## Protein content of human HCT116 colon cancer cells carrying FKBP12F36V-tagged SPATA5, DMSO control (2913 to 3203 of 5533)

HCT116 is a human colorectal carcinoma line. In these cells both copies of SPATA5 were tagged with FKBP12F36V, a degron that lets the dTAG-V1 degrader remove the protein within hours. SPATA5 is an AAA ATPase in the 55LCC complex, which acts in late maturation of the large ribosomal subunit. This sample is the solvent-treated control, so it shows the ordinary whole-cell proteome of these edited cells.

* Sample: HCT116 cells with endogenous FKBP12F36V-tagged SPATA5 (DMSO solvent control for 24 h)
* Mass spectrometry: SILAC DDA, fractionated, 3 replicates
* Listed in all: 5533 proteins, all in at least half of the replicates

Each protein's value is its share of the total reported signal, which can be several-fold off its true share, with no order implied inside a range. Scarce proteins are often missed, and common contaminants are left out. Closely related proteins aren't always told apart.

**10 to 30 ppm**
* AAR2 Protein AAR2 homolog
* AASDHPPT L-aminoadipate-semialdehyde dehydrogenase-phosphopantetheinyl transferase
* ABRAXAS2 BRISC complex subunit Abraxas 2
* ACBD5 Acyl-CoA-binding domain-containing protein 5
* ACSF2 Medium-chain acyl-CoA ligase ACSF2, mitochondrial
* ACTC1/ACTA2/ACTG2/… Actin, alpha cardiac muscle 1
* ACYP1 Acylphosphatase-1
* AKAP13 A-kinase anchor protein 13
* ALDH6A1 Methylmalonate-semialdehyde/malonate-semialdehyde dehydrogenase [acylating], mitochondrial
* ANLN Anillin
* APOO MICOS complex subunit MIC26
* APP Amyloid-beta precursor protein
* ARHGEF35 Rho guanine nucleotide exchange factor 35
* ARL6IP4 ADP-ribosylation factor-like protein 6-interacting protein 4
* ASPSCR1 Tether containing UBX domain for GLUT4
* ASRGL1 Isoaspartyl peptidase/L-asparaginase
* ATE1 Arginyl-tRNA--protein transferase 1
* ATF1 Cyclic AMP-dependent transcription factor ATF-1
* ATG5 Autophagy protein 5
* ATP5MF ATP synthase F(0) complex subunit f, mitochondrial
* ATP6V1H V-type proton ATPase subunit H
* ATXN3 Ataxin-3
* BCAT2 Branched-chain-amino-acid aminotransferase, mitochondrial
* BLOC1S2 Biogenesis of lysosome-related organelles complex 1 subunit 2
* BOLA3 BolA-like protein 3
* BPNT2 Golgi-resident adenosine 3',5'-bisphosphate 3'-phosphatase
* BRD4 Bromodomain-containing protein 4
* BTAF1 TATA-binding protein-associated factor 172
* C2orf69 Mitochondrial protein C2orf69
* CACTIN Splicing factor Cactin
* CBL E3 ubiquitin-protein ligase CBL
* CBX8 Chromobox protein homolog 8
* CCDC43 Coiled-coil domain-containing protein 43
* CCDC59 Thyroid transcription factor 1-associated protein 26
* CCDC9B Coiled-coil domain-containing protein 9B
* CCND1 G1/S-specific cyclin-D1
* CCNK Cyclin-K
* CCS Copper chaperone for superoxide dismutase
* CD33 Myeloid cell surface antigen CD33
* CD81 CD81 antigen
* CDC42BPA Serine/threonine-protein kinase MRCK alpha
* CDK2AP1/CDK2AP2 Cyclin-dependent kinase 2-associated protein 1
* CFAP20 Cilia- and flagella-associated protein 20
* CFDP1 Craniofacial development protein 1
* CHCHD1 Small ribosomal subunit protein mS37
* CHCHD4 Mitochondrial intermembrane space import and assembly protein 40
* CHMP1B Charged multivesicular body protein 1b
* CHMP2B Charged multivesicular body protein 2b
* CHRAC1 Chromatin accessibility complex protein 1
* CLASP2 CLIP-associating protein 2
* COA4 Cytochrome c oxidase assembly factor 4 homolog, mitochondrial
* COG1 Conserved oligomeric Golgi complex subunit 1
* COMMD2 COMM domain-containing protein 2
* COMMD9 COMM domain-containing protein 9
* COQ5 2-methoxy-6-polyprenyl-1,4-benzoquinol methylase, mitochondrial
* COQ9 Ubiquinone biosynthesis protein COQ9, mitochondrial
* COX20 Cytochrome c oxidase assembly protein COX20, mitochondrial
* CPA4 Carboxypeptidase A4
* CRAT Carnitine O-acetyltransferase
* CRTAP Cartilage-associated protein
* CTSC Dipeptidyl peptidase 1
* CUX1 Homeobox protein cut-like 1
* CWC15 Spliceosome-associated protein CWC15 homolog
* CYB5R1 NADH-cytochrome b5 reductase 1
* DCK Deoxycytidine kinase
* DCUN1D5 DCN1-like protein 5
* DDX50 ATP-dependent RNA helicase DDX50
* DERA Deoxyribose-phosphate aldolase
* DGKA Diacylglycerol kinase alpha
* DHPS Deoxyhypusine synthase
* DHRS4 Dehydrogenase/reductase SDR family member 4
* DHX29 ATP-dependent RNA helicase DHX29
* DHX36 ATP-dependent DNA/RNA helicase DHX36
* DHX40 Probable ATP-dependent RNA helicase DHX40
* DHX8 ATP-dependent RNA helicase DHX8
* DIDO1 Death-inducer obliterator 1
* DIP2B Disco-interacting protein 2 homolog B
* DNAJB12 DnaJ homolog subfamily B member 12
* DNAJC1 DnaJ homolog subfamily C member 1
* DOCK5 Dedicator of cytokinesis protein 5
* DPM1 Dolichol-phosphate mannosyltransferase subunit 1
* DTD1 D-aminoacyl-tRNA deacylase 1
* DUSP12 Dual specificity protein phosphatase 12
* DUSP3 Dual specificity protein phosphatase 3
* DUSP9 Dual specificity protein phosphatase 9
* EIF2D Eukaryotic translation initiation factor 2D
* EMC7 Endoplasmic reticulum membrane protein complex subunit 7
* ERMP1 Endoplasmic reticulum metallopeptidase 1
* EXOC7 Exocyst complex component 7
* FANCI Fanconi anemia group I protein
* FAT1 Protocadherin Fat 1
* FERMT1 Fermitin family homolog 1
* FHOD1 FH1/FH2 domain-containing protein 1
* FLAD1 FAD synthase
* FLOT2 Flotillin-2
* FMR1 Fragile X messenger ribonucleoprotein 1
* FN3KRP Ketosamine-3-kinase
* FNTA Protein farnesyltransferase/geranylgeranyltransferase type-1 subunit alpha
* GBA1 Lysosomal acid glucosylceramidase
* GEMIN7 Gem-associated protein 7
* GET4 Golgi to ER traffic protein 4 homolog
* GLIPR2 Golgi-associated plant pathogenesis-related protein 1
* GNAI1 Guanine nucleotide-binding protein G(i) subunit alpha-1
* GOLGA5 Golgin subfamily A member 5
* GOLPH3 Golgi phosphoprotein 3
* GOLT1B Vesicle transport protein GOT1B
* GPX1 Glutathione peroxidase 1
* GRIPAP1 GRIP1-associated protein 1
* GRN Progranulin
* GTF3C3 General transcription factor 3C polypeptide 3
* GTF3C5 General transcription factor 3C polypeptide 5
* GTPBP1 GTP-binding protein 1
* HACD2 Very-long-chain (3R)-3-hydroxyacyl-CoA dehydratase 2
* HARS2 Histidine--tRNA ligase, mitochondrial
* HDHD3 Haloacid dehalogenase-like hydrolase domain-containing protein 3
* HIF1AN Hypoxia-inducible factor 1-alpha inhibitor
* HIP1 Huntingtin-interacting protein 1
* HIRIP3 HIRA-interacting protein 3
* HMGCL Hydroxymethylglutaryl-CoA lyase, mitochondrial
* HOOK1 Protein Hook homolog 1
* HSPA13 Heat shock 70 kDa protein 13
* HTRA2 Serine protease HTRA2, mitochondrial
* IDH3G Isocitrate dehydrogenase [NAD] subunit gamma, mitochondrial
* IKBKG NF-kappa-B essential modulator
* IPO8 Importin-8
* ITPK1 Inositol-tetrakisphosphate 1-kinase
* KIF3B Kinesin-like protein KIF3B
* KIN DNA/RNA-binding protein KIN17
* L2HGDH L-2-hydroxyglutarate dehydrogenase, mitochondrial
* LANCL1 Glutathione S-transferase LANCL1
* LAS1L Ribosomal biogenesis protein LAS1L
* LCLAT1 Lysocardiolipin acyltransferase 1
* LIMS1/LIMS2 LIM and senescent cell antigen-like-containing domain protein 1
* LRRC57 Leucine-rich repeat-containing protein 57
* LRRFIP2 Leucine-rich repeat flightless-interacting protein 2
* MAD2L1 Mitotic spindle assembly checkpoint protein MAD2A
* MBNL2 Muscleblind like splicing regulator 2
* MELTF Melanotransferrin
* MESD LRP chaperone MESD
* METTL13 eEF1A lysine and N-terminal methyltransferase
* MIA2 Melanoma inhibitory activity protein 2
* MINPP1 Multiple inositol polyphosphate phosphatase 1
* MIS12 Protein MIS12 homolog
* MMTAG2 Multiple myeloma tumor-associated protein 2
* MNAT1 CDK-activating kinase assembly factor MAT1
* MORF4L1 Mortality factor 4-like protein 1
* MPDU1 Mannose-P-dolichol utilization defect 1 protein
* MPHOSPH8 M-phase phosphoprotein 8
* MPZL1 Myelin protein zero-like protein 1
* MRPL18 Large ribosomal subunit protein uL18m
* MRPL21 Large ribosomal subunit protein bL21m
* MRPL34 Large ribosomal subunit protein bL34m
* MRPS10 Small ribosomal subunit protein uS10m
* MRPS11 Small ribosomal subunit protein uS11m
* MTHFS 5-formyltetrahydrofolate cyclo-ligase
* MTRF1 Peptide chain release factor 1, mitochondrial
* MVB12A Multivesicular body subunit 12A
* MYO1D Unconventional myosin-Id
* NAA20 N-alpha-acetyltransferase 20
* NAB2 NGFI-A-binding protein 2
* NAPA Alpha-soluble NSF attachment protein
* NDC1 Nucleoporin NDC1
* NDUFAF1 Complex I intermediate-associated protein 30, mitochondrial
* NDUFB8 NADH dehydrogenase [ubiquinone] 1 beta subcomplex subunit 8, mitochondrial
* NDUFS7 NADH dehydrogenase [ubiquinone] iron-sulfur protein 7, mitochondrial
* NFIC Nuclear factor 1 C-type
* NFXL1 NF-X1-type zinc finger protein NFXL1
* NSMCE1 Non-structural maintenance of chromosomes element 1 homolog
* NT5C2 Cytosolic purine 5'-nucleotidase
* NTPCR Cancer-related nucleoside-triphosphatase
* OARD1 ADP-ribose glycohydrolase OARD1
* OXSM 3-oxoacyl-[acyl-carrier-protein] synthase, mitochondrial
* PAK1 Serine/threonine-protein kinase PAK 1
* PAK1IP1 p21-activated protein kinase-interacting protein 1
* PAWR PRKC apoptosis WT1 regulator protein
* PAXBP1 PAX3- and PAX7-binding protein 1
* PC Pyruvate carboxylase, mitochondrial
* PDIA5 Protein disulfide-isomerase A5
* PDLIM2 PDZ and LIM domain protein 2
* PHKA1 Phosphorylase b kinase regulatory subunit alpha, skeletal muscle isoform
* PHLDB2 Pleckstrin homology-like domain family B member 2
* PIK3R2 Phosphatidylinositol 3-kinase regulatory subunit beta
* PKN1 Serine/threonine-protein kinase N1
* PKN2 Serine/threonine-protein kinase N2
* PLK1 Serine/threonine-protein kinase PLK1
* PMVK Phosphomevalonate kinase
* POGZ Pogo transposable element with ZNF domain
* POLB DNA polymerase beta
* POLD2 DNA polymerase delta subunit 2
* POLR1B DNA-directed RNA polymerase I subunit RPA2
* POLR2I DNA-directed RNA polymerase II subunit RPB9
* PPM1A Protein phosphatase 1A
* PPP1R21 Protein phosphatase 1 regulatory subunit 21
* PPP3R1 Calcineurin subunit B type 1
* PPP4R1 Serine/threonine-protein phosphatase 4 regulatory subunit 1
* PPP6R1 Serine/threonine-protein phosphatase 6 regulatory subunit 1
* PRCC Proline-rich protein PRCC
* PREB Guanine nucleotide-exchange factor SEC12
* PTGFRN Prostaglandin F2 receptor negative regulator
* PTGR2 Prostaglandin reductase 2
* PTPMT1 Phosphatidylglycerophosphatase and protein-tyrosine phosphatase 1
* PTPN12 Tyrosine-protein phosphatase non-receptor type 12
* PTPRF Receptor-type tyrosine-protein phosphatase F
* PUM2 Pumilio homolog 2
* PYCR3 Pyrroline-5-carboxylate reductase 3
* QTRT2 Queuine tRNA-ribosyltransferase accessory subunit 2
* RAB3D Ras-related protein Rab-3D
* RABGGTB Geranylgeranyl transferase type-2 subunit beta
* RAMAC/RAMACL RNA guanine-N7 methyltransferase activating subunit
* RBFOX2/RBFOX1 RNA binding protein fox-1 homolog 2
* RBM33 RNA-binding protein 33
* RBM6 RNA-binding protein 6
* RCOR1 REST corepressor 1
* RDH14 Retinol dehydrogenase 14
* RFK Riboflavin kinase
* RHOF Rho-related GTP-binding protein RhoF
* RIF1 Telomere-associated protein RIF1
* RIN1 Ras and Rab interactor 1
* RNF114 E3 ubiquitin-protein ligase RNF114
* RNF126 E3 ubiquitin-protein ligase RNF126
* RNF2 E3 ubiquitin-protein ligase RING2
* RPLP1 Large ribosomal subunit protein P1
* RSF1 Remodeling and spacing factor 1
* RTF1 RNA polymerase-associated protein RTF1 homolog
* SBF1 Myotubularin-related protein 5
* SDC1 Syndecan-1
* SDE2 Splicing regulator SDE2
* SEH1L Nucleoporin SEH1
* SEPTIN10 Septin-10
* SETX Probable helicase senataxin
* SH2D4A SH2 domain-containing protein 4A
* SHC1 SHC-transforming protein 1
* SLC20A1 Sodium-dependent phosphate transporter 1
* SLC25A12 Electrogenic aspartate/glutamate antiporter SLC25A12, mitochondrial
* SLC39A7 Zinc transporter SLC39A7
* SLK STE20-like serine/threonine-protein kinase
* SP100 Nuclear autoantigen Sp-100
* SPAG7 Sperm-associated antigen 7
* SPCS3 Signal peptidase complex subunit 3
* SREK1 Splicing regulatory glutamine/lysine-rich protein 1
* SSH3 Protein phosphatase Slingshot homolog 3
* SSNA1 Microtubule nucleation factor SSNA1
* STX10 Syntaxin-10
* STX18 Syntaxin-18
* STXBP1 Syntaxin-binding protein 1
* SULT1A1/SULT1A2 Sulfotransferase 1A1
* SUMO2 Small ubiquitin-related modifier 2
* SUZ12 Polycomb protein SUZ12
* SYNJ2BP Synaptojanin-2-binding protein
* SZRD1 SUZ RNA-binding domain-containing
* TAB1 TGF-beta-activated kinase 1 and MAP3K7-binding protein 1
* TACC1 Transforming acidic coiled-coil-containing protein 1
* TBCC Tubulin-specific chaperone C
* TELO2 Telomere length regulation protein TEL2 homolog
* TFB1M Dimethyladenosine transferase 1, mitochondrial
* THEM6 Protein THEM6
* THYN1 Thymocyte nuclear protein 1
* TJP2 Tight junction protein 2
* TMEM11 Transmembrane protein 11, mitochondrial
* TMEM201 Transmembrane protein 201
* TMF1 TATA element modulatory factor
* TMUB1 Transmembrane and ubiquitin-like domain-containing protein 1
* TNPO2 Transportin-2
* TOP2B DNA topoisomerase 2-beta
* TOX4 TOX high mobility group box family member 4
* TRIAP1 TP53-regulated inhibitor of apoptosis 1
* TRIM26 Tripartite motif-containing protein 26
* TRIP11 Thyroid receptor-interacting protein 11
* TRMT1L tRNA (guanine(27)-N(2))-dimethyltransferase
* TRMT5 tRNA (guanine(37)-N(1))-methyltransferase
* TSSC4 U5 small nuclear ribonucleoprotein TSSC4
* TTN Titin
* UAP1 UDP-N-acetylhexosamine pyrophosphorylase
* UBE2E1 Ubiquitin-conjugating enzyme E2 E1
* UBE3C Ubiquitin-protein ligase E3C
* UBE4A Ubiquitin conjugation factor E4 A
* UFC1 Ubiquitin-fold modifier-conjugating enzyme 1
* UNC119B Protein unc-119 homolog B
* UNK RING finger protein unkempt homolog
* VAC14 Protein VAC14 homolog
* VPS25 Vacuolar protein-sorting-associated protein 25
* VTI1A Vesicle transport through interaction with t-SNAREs homolog 1A
* WASHC2A WASH complex subunit 2A
* WDR11 WD repeat-containing protein 11
* WDR26 WD repeat-containing protein 26
* WDR33 pre-mRNA 3' end processing protein WDR33
* WDR89 WD repeat-containing protein 89
* ZC3H13 Zinc finger CCCH domain-containing protein 13
* ZFAND1 AN1-type zinc finger protein 1
* ZFHX2 Zinc finger homeobox protein 2
* ZNF280C Zinc finger protein 280C